**Large ribosomal subunit protein bL17m (MRPL8), Saccharomyces cerevisiae**

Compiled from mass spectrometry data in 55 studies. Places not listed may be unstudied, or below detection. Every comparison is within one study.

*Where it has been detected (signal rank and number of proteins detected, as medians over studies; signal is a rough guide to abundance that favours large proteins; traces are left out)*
- meiotic cells: rank 1300 of 2600 (1 study)
- cultured cells: rank 1700 of 3700 (44 studies, middle half 1300 to 2000)
- colonies: rank 1600 of 2500 (1 study)

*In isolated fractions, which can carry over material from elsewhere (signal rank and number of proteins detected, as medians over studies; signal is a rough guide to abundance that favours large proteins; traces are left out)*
- cultured cells, mitochondria: rank 250 of 2000 (6 studies, 160 to 350)
- cultured cells, 3,000 g pellet: rank 550 of 3900 (1 study)
- cultured cells, 1,000 g pellet: rank 660 of 3900 (1 study)
- cultured cells, nucleus: rank 780 of 3400 (2 studies, 610 to 960)

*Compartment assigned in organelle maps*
- mitochondrion: yeast cells

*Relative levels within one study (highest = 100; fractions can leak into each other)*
- fractions of cultured cells: crude membranes 100, ER membranes, Rtn1 immunoisolation 57, whole 56, carbonate-washed membranes 49
- fractions of cultured cells: 3,000 g pellet 100, 1,000 g pellet 75, 6,000 g pellet 29

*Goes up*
- Saccharomyces cerevisiae cells | ethanol vs glucose as carbon source, wild type | 2.4-fold (n=4)
- whole cells of Saccharomyces cerevisiae strain BY4741 | oleate vs glucose as carbon source | 1.7-fold (n=4)

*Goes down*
- wild-type Saccharomyces cerevisiae cells grown in SCD medium | tunicamycin (4 h) vs untreated | 1.6-fold (n=4)
- diploid SK1 budding yeast cells | 5 h vs 0 h in sporulation medium | 1.5-fold (n=3)
- diploid SK1 budding yeast cells | 10 h vs 0 h in sporulation medium | 1.8-fold (n=3)

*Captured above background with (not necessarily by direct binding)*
- TAP pull-downs from Saccharomyces cerevisiae BY4741 cells grown in YPD | Prp43-TAP pull-down vs untagged control pull-down | 26-fold (n=4)
- anti-FLAG pull-downs from Saccharomyces cerevisiae cells | FLAG-tagged Jlp2 pull-down vs HA-tagged Jlp2 control | 5-fold (n=4)